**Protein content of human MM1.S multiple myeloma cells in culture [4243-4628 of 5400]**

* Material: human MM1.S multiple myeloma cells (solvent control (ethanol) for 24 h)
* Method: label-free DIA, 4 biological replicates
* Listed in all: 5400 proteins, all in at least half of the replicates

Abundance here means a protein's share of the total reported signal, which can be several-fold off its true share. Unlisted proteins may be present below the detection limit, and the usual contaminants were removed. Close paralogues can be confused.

* MTMR12 [Q9C0I1] — 9.2 ppm
* MED10 [Q9BTT4] — 9.2 ppm
* FCHSD1 [Q86WN1] — 9.2 ppm
* MBOAT7 [Q96N66] — 9.2 ppm
* MYO19 [Q96H55] — 9.2 ppm
* MED1 [Q15648] — 9.2 ppm
* ZNF451 [Q9Y4E5] — 9.2 ppm
* IDI1 [Q13907] — 9.2 ppm
* DIS3L2 [Q8IYB7] — 9.2 ppm
* GM2A [P17900] — 9.2 ppm
* NPRL3 [Q12980] — 9.2 ppm
* FIGNL1 [Q6PIW4] — 9.2 ppm
* NFYA [P23511] — 9.2 ppm
* RGS3 [P49796] — 9.2 ppm
* MARCHF5 [Q9NX47] — 9.2 ppm
* DOK2 [O60496] — 9.2 ppm
* INTS10 [Q9NVR2] — 9.1 ppm
* SPPL2B [Q8TCT7] — 9.1 ppm
* UBR3 [Q6ZT12] — 9.1 ppm
* CDK12 [Q9NYV4] — 9.1 ppm
* STAT4 [Q14765] — 9.1 ppm
* ATP7A [Q04656] — 9.1 ppm
* ULK3 [Q6PHR2] — 9.1 ppm
* CGAS [Q8N884] — 9.1 ppm
* NEK1 [Q96PY6] — 9.1 ppm
* MARF1 [Q9Y4F3] — 9.1 ppm
* POLR1B [Q9H9Y6] — 9.1 ppm
* RIMOC1 [A6NDU8] — 9.1 ppm
* NLRP1 [Q9C000] — 9.1 ppm
* ZC3H18 [Q86VM9] — 9.1 ppm
* NR2C2AP [Q86WQ0] — 9.1 ppm
* ZC3H14 [Q6PJT7] — 9 ppm
* UQCRQ [O14949] — 9 ppm
* RAB3IP [Q96QF0] — 9 ppm
* GGA2 [Q9UJY4] — 9 ppm
* EMC3 [Q9P0I2] — 9 ppm
* CDCA3 [Q99618] — 9 ppm
* PRKCI [P41743] — 9 ppm
* E2F4 [Q16254] — 9 ppm
* SLFN11 [Q7Z7L1] — 9 ppm
* NGRN [Q9NPE2] — 9 ppm
* RALBP1 [Q15311] — 9 ppm
* DCAF5 [Q96JK2] — 9 ppm
* MED20 [Q9H944] — 9 ppm
* ASXL2 [Q76L83] — 9 ppm
* ERICH1 [Q86X53] — 9 ppm
* ZCCHC17 [Q9NP64] — 9 ppm
* KIF18A [Q8NI77] — 8.9 ppm, found in 3 of 4
* LIPE [Q05469] — 8.9 ppm
* MTMR10 [Q9NXD2] — 8.9 ppm
* KIF3A [Q9Y496] — 8.9 ppm
* MPHOSPH8 [Q99549] — 8.9 ppm
* PHF3 [Q92576] — 8.9 ppm
* DHRS13 [Q6UX07] — 8.9 ppm
* ATG9A [Q7Z3C6] — 8.9 ppm
* VRK2 [Q86Y07] — 8.9 ppm
* DGKZ [Q13574] — 8.9 ppm
* CPPED1 [Q9BRF8] — 8.9 ppm
* INTS3 [Q68E01] — 8.9 ppm
* MTPAP [Q9NVV4] — 8.8 ppm
* ABHD18 [Q0P651] — 8.8 ppm
* RPAP1 [Q9BWH6] — 8.8 ppm
* C19orf47 [Q8N9M1] — 8.8 ppm
* SZRD1 [Q7Z422] — 8.8 ppm
* QRSL1 [Q9H0R6] — 8.8 ppm
* RIOK1 [Q9BRS2] — 8.8 ppm
* WDR26 [Q9H7D7] — 8.8 ppm
* TEX13C [A0A0J9YWL9] — 8.8 ppm
* ALKBH4 [Q9NXW9] — 8.8 ppm
* LIG4 [P49917] — 8.8 ppm
* FDX2 [Q6P4F2] — 8.8 ppm
* BRD1 [O95696] — 8.8 ppm
* UCKL1 [Q9NWZ5] — 8.8 ppm
* TRAF2 [Q12933] — 8.8 ppm
* AURKB [Q96GD4] — 8.7 ppm
* CASP4 [P49662] — 8.7 ppm
* CUX1 [P39880] — 8.7 ppm
* NOC4L [Q9BVI4] — 8.7 ppm
* PEX6 [Q13608] — 8.7 ppm
* DAPP1 [Q9UN19] — 8.7 ppm
* MPHOSPH6 [Q99547] — 8.7 ppm
* NRBP1 [Q9UHY1] — 8.7 ppm
* ITGAV [P06756] — 8.7 ppm
* COQ5 [Q5HYK3] — 8.7 ppm
* JADE1 [Q6IE81] — 8.7 ppm
* CRYZL1 [O95825] — 8.7 ppm
* TPMT [P51580] — 8.7 ppm
* ACSF2 [Q96CM8] — 8.7 ppm
* MON2 [Q7Z3U7] — 8.7 ppm
* STRN3 [Q13033] — 8.7 ppm
* ZNHIT6 [Q9NWK9] — 8.7 ppm
* TIMM21 [Q9BVV7] — 8.7 ppm
* TXNRD2 [Q9NNW7] — 8.7 ppm
* TIMELESS [Q9UNS1] — 8.7 ppm
* FAM8A1 [Q9UBU6] — 8.6 ppm
* CYLD [Q9NQC7] — 8.6 ppm
* CNOT7 [Q9UIV1] — 8.6 ppm
* OGFOD1 [Q8N543] — 8.6 ppm
* ATPAF1 [Q5TC12] — 8.6 ppm
* CCDC127 [Q96BQ5] — 8.6 ppm
* TSC22D2 [O75157] — 8.6 ppm
* BRMS1L [Q5PSV4] — 8.5 ppm
* TMEM68 [Q96MH6] — 8.5 ppm
* DCBLD1 [Q8N8Z6] — 8.5 ppm
* SCOC [Q9UIL1] — 8.5 ppm
* TASOR [Q9UK61] — 8.5 ppm
* SMC6 [Q96SB8] — 8.5 ppm
* ARL1 [P40616] — 8.5 ppm
* ARHGEF6 [Q15052] — 8.5 ppm
* PHKA2 [P46019] — 8.5 ppm
* PRKACB [P22694] — 8.5 ppm
* ERMP1 [Q7Z2K6] — 8.5 ppm
* LDLR [P01130] — 8.5 ppm
* NEDD4L [Q96PU5] — 8.5 ppm
* NT5E [P21589] — 8.5 ppm
* UNK [Q9C0B0] — 8.4 ppm
* FLYWCH2 [Q96CP2] — 8.4 ppm
* GMPR2 [Q9P2T1] — 8.4 ppm
* PSMG4 [Q5JS54] — 8.4 ppm
* CENPU [Q71F23] — 8.4 ppm
* FOXK2 [Q01167] — 8.4 ppm
* NFKBIE [O00221] — 8.3 ppm
* DHRS1 [Q96LJ7] — 8.3 ppm
* UTP6 [Q9NYH9] — 8.3 ppm
* STAT3 [P40763] — 8.3 ppm
* TTI2 [Q6NXR4] — 8.3 ppm
* GMEB2 [Q9UKD1] — 8.3 ppm
* GRPEL2 [Q8TAA5] — 8.3 ppm
* WDR76 [Q9H967] — 8.3 ppm
* CABLES1 [Q8TDN4] — 8.3 ppm
* PDCD7 [Q8N8D1] — 8.3 ppm
* CXXC1 [Q9P0U4] — 8.3 ppm
* PIP4K2B [P78356] — 8.3 ppm
* POLR3E [Q9NVU0] — 8.3 ppm
* ARSB [P15848] — 8.3 ppm
* COG3 [Q96JB2] — 8.3 ppm
* CDK2AP1/CDK2AP2 [O14519] — 8.3 ppm
* CHEK1 [O14757] — 8.2 ppm
* FCSK [Q8N0W3] — 8.2 ppm
* KAT8 [Q9H7Z6] — 8.2 ppm
* AIFM2 [Q9BRQ8] — 8.2 ppm
* RAPGEF6 [Q8TEU7] — 8.2 ppm
* LYSMD1 [Q96S90] — 8.2 ppm
* TRPT1 [Q86TN4] — 8.2 ppm
* VPS50 [Q96JG6] — 8.2 ppm
* MGA [Q8IWI9] — 8.2 ppm
* POLB [P06746] — 8.1 ppm
* BHLHA15 [Q7RTS1] — 8.1 ppm
* TBC1D24 [Q9ULP9] — 8.1 ppm
* ABR [Q12979] — 8.1 ppm
* DNAJB12 [Q9NXW2] — 8.1 ppm
* PTPN18 [Q99952] — 8.1 ppm
* APBB1IP [Q7Z5R6] — 8.1 ppm
* DTNA [Q9Y4J8] — 8.1 ppm
* ACTR8 [Q9H981] — 8.1 ppm
* YEATS4 [O95619] — 8.1 ppm
* SS18L2 [Q9UHA2] — 8.1 ppm
* MIF4GD [A9UHW6] — 8.1 ppm
* ZNF787 [Q6DD87] — 8.1 ppm
* ANAPC2 [Q9UJX6] — 8.1 ppm
* RARS2 [Q5T160] — 8.1 ppm
* GPD2 [P43304] — 8.1 ppm
* EFCAB14 [O75071] — 8 ppm
* THTPA [Q9BU02] — 8 ppm
* ZWILCH [Q9H900] — 8 ppm
* HAUS8 [Q9BT25] — 8 ppm
* LENG1 [Q96BZ8] — 8 ppm
* CKMT1A [P12532] — 8 ppm
* LIN9 [Q5TKA1] — 8 ppm
* GNAQ [P50148] — 8 ppm
* SAMD9 [Q5K651] — 8 ppm
* TRAPPC6B [Q86SZ2] — 8 ppm
* NUB1 [Q9Y5A7] — 8 ppm
* PMS2 [P54278] — 8 ppm
* CENPT [Q96BT3] — 8 ppm
* PCID2 [Q5JVF3] — 8 ppm
* ISCA1 [Q9BUE6] — 7.9 ppm
* RB1CC1 [Q8TDY2] — 7.9 ppm
* COG6 [Q9Y2V7] — 7.9 ppm
* CDC42BPA [Q5VT25] — 7.9 ppm
* YJU2 [Q9BW85] — 7.9 ppm
* COBLL1 [Q53SF7] — 7.9 ppm
* TRIOBP [Q9H2D6] — 7.9 ppm
* IDO1 [P14902] — 7.9 ppm
* BMP2K [Q9NSY1] — 7.9 ppm
* ZNF148 [Q9UQR1] — 7.8 ppm
* NCF1 [P14598] — 7.8 ppm
* ESS2 [Q96DF8] — 7.8 ppm
* CIAO3 [Q9H6Q4] — 7.8 ppm
* GOLGA7 [Q7Z5G4] — 7.8 ppm
* BRCC3 [P46736] — 7.8 ppm
* DENND4C [Q5VZ89] — 7.8 ppm
* FBXO2 [Q9UK22] — 7.8 ppm
* DYRK1A [Q13627] — 7.8 ppm
* MAP2 [P11137] — 7.8 ppm
* RAI14 [Q9P0K7] — 7.8 ppm
* NEDD1 [Q8NHV4] — 7.8 ppm
* NDE1 [Q9NXR1] — 7.8 ppm
* MAP7D3 [Q8IWC1] — 7.8 ppm
* HSD17B7 [P56937] — 7.8 ppm
* CD99L2 [Q8TCZ2] — 7.8 ppm
* KIN [O60870] — 7.8 ppm
* KMT2D [O14686] — 7.8 ppm
* PLCB3 [Q01970] — 7.8 ppm
* CTSZ [Q9UBR2] — 7.8 ppm
* NMT2 [O60551] — 7.8 ppm
* RPUSD4 [Q96CM3] — 7.7 ppm
* WDTC1 [Q8N5D0] — 7.7 ppm
* FBP1 [P09467] — 7.7 ppm
* YTHDF3/YTHDF1 [Q7Z739] — 7.7 ppm
* CHKB [Q9Y259] — 7.7 ppm
* ARIH2 [O95376] — 7.7 ppm
* PTPRA [P18433] — 7.7 ppm
* DPCD [Q9BVM2] — 7.7 ppm
* RAPGEF1 [Q13905] — 7.7 ppm
* GINS1 [Q14691] — 7.7 ppm
* PRPF18 [Q99633] — 7.7 ppm
* AAR2 [Q9Y312] — 7.7 ppm
* MTA1 [Q13330] — 7.7 ppm
* SS18 [Q15532] — 7.7 ppm
* MICALL1 [Q8N3F8] — 7.6 ppm
* MTRR [Q9UBK8] — 7.6 ppm
* RMDN1 [Q96DB5] — 7.6 ppm
* PAPOLA [P51003] — 7.6 ppm
* TXN2 [Q99757] — 7.6 ppm
* TNRC6B [Q9UPQ9] — 7.6 ppm
* BCAP29 [Q9UHQ4] — 7.6 ppm
* DNAAF5 [Q86Y56] — 7.6 ppm
* BAZ1A [Q9NRL2] — 7.6 ppm
* SIK3 [Q9Y2K2] — 7.5 ppm
* PKN2 [Q16513] — 7.5 ppm
* ELF2 [Q15723] — 7.5 ppm
* RAB35 [Q15286] — 7.5 ppm
* USP24 [Q9UPU5] — 7.5 ppm
* NTAN1 [Q96AB6] — 7.5 ppm
* FAM111A [Q96PZ2] — 7.5 ppm
* SRC [P12931] — 7.5 ppm
* MAPKAPK3 [Q16644] — 7.5 ppm
* BPNT2 [Q9NX62] — 7.5 ppm
* NCDN [Q9UBB6] — 7.5 ppm
* NSD3 [Q9BZ95] — 7.5 ppm
* RAB22A [Q9UL26] — 7.5 ppm
* C1D [Q13901] — 7.5 ppm
* VPS13D [Q5THJ4] — 7.5 ppm
* TRMT61B [Q9BVS5] — 7.5 ppm
* SARM1 [Q6SZW1] — 7.5 ppm
* PCIF1 [Q9H4Z3] — 7.5 ppm
* TGOLN2 [O43493] — 7.5 ppm
* CALCOCO1 [Q9P1Z2] — 7.4 ppm
* CST3 [P01034] — 7.4 ppm
* CCNT1 [O60563] — 7.4 ppm
* ARID1B [Q8NFD5] — 7.4 ppm
* TWNK [Q96RR1] — 7.4 ppm
* EIF4G3 [O43432] — 7.4 ppm
* CNPY4 [Q8N129] — 7.4 ppm
* STAT5B [P51692] — 7.4 ppm
* C2orf76 [Q3KRA6] — 7.4 ppm
* BIN3 [Q9NQY0] — 7.3 ppm
* SYNE2 [Q8WXH0] — 7.3 ppm
* LACTB [P83111] — 7.3 ppm
* CEP120 [Q8N960] — 7.3 ppm
* ZMYND8 [Q9ULU4] — 7.3 ppm
* ACSS2 [Q9NR19] — 7.3 ppm
* EMC10 [Q5UCC4] — 7.3 ppm
* SEL1L [Q9UBV2] — 7.3 ppm
* TRIM27 [P14373] — 7.3 ppm
* CTPS2 [Q9NRF8] — 7.3 ppm
* UTP15 [Q8TED0] — 7.3 ppm
* AP1G2 [O75843] — 7.3 ppm
* PHF14 [O94880] — 7.3 ppm
* RPF1 [Q9H9Y2] — 7.3 ppm
* BPGM [P07738] — 7.2 ppm
* SMPD4 [Q9NXE4] — 7.2 ppm
* KDM4A [O75164] — 7.2 ppm
* PEX1 [O43933] — 7.2 ppm
* NUDT18 [Q6ZVK8] — 7.2 ppm
* MEN1 [O00255] — 7.2 ppm
* DPF3 [Q92784] — 7.2 ppm
* RAD9A [Q99638] — 7.2 ppm
* MDN1 [Q9NU22] — 7.2 ppm
* HDAC3 [O15379] — 7.1 ppm
* TUBGCP4 [Q9UGJ1] — 7.1 ppm
* HERC2 [O95714] — 7.1 ppm
* PDPK1 [O15530] — 7.1 ppm
* FEM1B [Q9UK73] — 7.1 ppm
* MAPKAPK2 [P49137] — 7.1 ppm
* RAD54L2 [Q9Y4B4] — 7.1 ppm
* ATF2 [P15336] — 7.1 ppm
* TSEN15 [Q8WW01] — 7.1 ppm
* KLC4 [Q9NSK0] — 7.1 ppm
* ACOX1 [Q15067] — 7.1 ppm
* ANAPC7 [Q9UJX3] — 7.1 ppm
* ZWINT [O95229] — 7.1 ppm
* TRAPPC4 [Q9Y296] — 7.1 ppm
* ATRX [P46100] — 7.1 ppm
* CEP85 [Q6P2H3] — 7.1 ppm
* DCP2 [Q8IU60] — 7.1 ppm
* YIPF6 [Q96EC8] — 7 ppm
* SOWAHC [Q53LP3] — 7 ppm
* TOM1L2 [Q6ZVM7] — 7 ppm
* PLK1 [P53350] — 7 ppm
* TAF1 [P21675] — 7 ppm
* ARMC10 [Q8N2F6] — 7 ppm
* MZT1 [Q08AG7] — 7 ppm
* ANKRD12 [Q6UB98] — 7 ppm
* INTS4 [Q96HW7] — 7 ppm
* ASAP1 [Q9ULH1] — 6.9 ppm
* KIF21A [Q7Z4S6] — 6.9 ppm
* MED30 [Q96HR3] — 6.9 ppm
* YIPF3 [Q9GZM5] — 6.9 ppm
* YTHDF1 [Q9BYJ9] — 6.9 ppm
* NFRKB [Q6P4R8] — 6.9 ppm
* ARHGAP31 [Q2M1Z3] — 6.9 ppm
* TCF20 [Q9UGU0] — 6.9 ppm
* COX6A1 [P12074] — 6.9 ppm
* GPATCH1 [Q9BRR8] — 6.9 ppm
* HYCC2 [Q8IXS8] — 6.9 ppm
* DLGAP4 [Q9Y2H0] — 6.8 ppm
* PAXIP1 [Q6ZW49] — 6.8 ppm
* RHOH [Q15669] — 6.8 ppm
* ERG/FLI1 [P11308] — 6.8 ppm
* NCKIPSD [Q9NZQ3] — 6.8 ppm
* CSNK1G1 [Q9HCP0] — 6.8 ppm
* PIGO [Q8TEQ8] — 6.8 ppm
* DCAKD [Q8WVC6] — 6.8 ppm
* RAP2C [Q9Y3L5] — 6.8 ppm
* VPS8 [Q8N3P4] — 6.8 ppm
* UBAC2 [Q8NBM4] — 6.8 ppm
* EDEM2 [Q9BV94] — 6.8 ppm
* VMA22 [Q96NT0] — 6.8 ppm
* APOL3 [O95236] — 6.8 ppm
* TRMU [O75648] — 6.8 ppm
* OARD1 [Q9Y530] — 6.8 ppm
* CKAP2L [Q8IYA6] — 6.7 ppm
* N4BP1 [O75113] — 6.7 ppm
* STIL [Q15468] — 6.7 ppm
* ALG11 [Q2TAA5] — 6.7 ppm
* EHBP1 [Q8NDI1] — 6.7 ppm
* CEP170 [Q5SW79] — 6.7 ppm
* LTN1 [O94822] — 6.7 ppm
* RAB23 [Q9ULC3] — 6.7 ppm
* MTO1 [Q9Y2Z2] — 6.7 ppm
* TBC1D2B [Q9UPU7] — 6.7 ppm
* WDR81 [Q562E7] — 6.6 ppm
* PPIL4 [Q8WUA2] — 6.6 ppm
* OXNAD1 [Q96HP4] — 6.6 ppm
* IRS2 [Q9Y4H2] — 6.6 ppm
* TMED5 [Q9Y3A6] — 6.6 ppm
* AGTPBP1 [Q9UPW5] — 6.6 ppm
* SUN1 [O94901] — 6.6 ppm
* PNPLA6 [Q8IY17] — 6.6 ppm
* LIN54 [Q6MZP7] — 6.6 ppm
* GINS2 [Q9Y248] — 6.6 ppm
* LMO7 [Q8WWI1] — 6.6 ppm
* HDAC1 [Q13547] — 6.6 ppm
* KNTC1 [P50748] — 6.6 ppm
* CDK5RAP2 [Q96SN8] — 6.6 ppm
* EPC1 [Q9H2F5] — 6.6 ppm
* BRAP [Q7Z569] — 6.6 ppm
* PHACTR4 [Q8IZ21] — 6.6 ppm
* NXT2/NXT1 [Q9NPJ8] — 6.6 ppm
* KIFAP3 [Q92845] — 6.6 ppm
* WARS2 [Q9UGM6] — 6.5 ppm
* VTI1A [Q96AJ9] — 6.5 ppm
* INTS8 [Q75QN2] — 6.5 ppm
* PTEN [P60484] — 6.5 ppm
* BRPF1 [P55201] — 6.5 ppm
* DUS2 [Q9NX74] — 6.5 ppm
* CTU1 [Q7Z7A3] — 6.5 ppm
* MSH3 [P20585] — 6.5 ppm
* ADAM17 [P78536] — 6.5 ppm
* CRAT [P43155] — 6.5 ppm
* DOCK7 [Q96N67] — 6.5 ppm
* SLC7A6OS [Q96CW6] — 6.5 ppm
* YPEL5 [P62699] — 6.4 ppm
* ZNF574 [Q6ZN55] — 6.4 ppm
* RAB11FIP5 [Q9BXF6] — 6.4 ppm
* TATDN3 [Q17R31] — 6.4 ppm
* MAFF [Q9ULX9] — 6.4 ppm
* HERC5 [Q9UII4] — 6.4 ppm
* NDUFA7 [O95182] — 6.4 ppm
* CGN [Q9P2M7] — 6.4 ppm
* NSMCE2 [Q96MF7] — 6.4 ppm
* PDP1 [Q9P0J1] — 6.4 ppm
* FBXL18 [Q96ME1] — 6.4 ppm
* CNOT4 [O95628] — 6.4 ppm